**calcium/calmodulin-dependent protein kinase kinase 2, beta (CAMKK2), Sus scrofa**

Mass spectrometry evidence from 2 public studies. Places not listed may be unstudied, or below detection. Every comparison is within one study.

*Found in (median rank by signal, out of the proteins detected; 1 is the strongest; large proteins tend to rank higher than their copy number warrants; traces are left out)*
- cerebral cortex	rank 1600 of 4600 (1 study)
- right atrium	rank 1800 of 5200 (1 study)
- right ventricle	rank 1800 of 5000 (1 study)
- left atrium	rank 1900 of 5200 (1 study)
- left ventricle	rank 2000 of 5000 (1 study)
- caudate nucleus	rank 2100 of 5100 (1 study)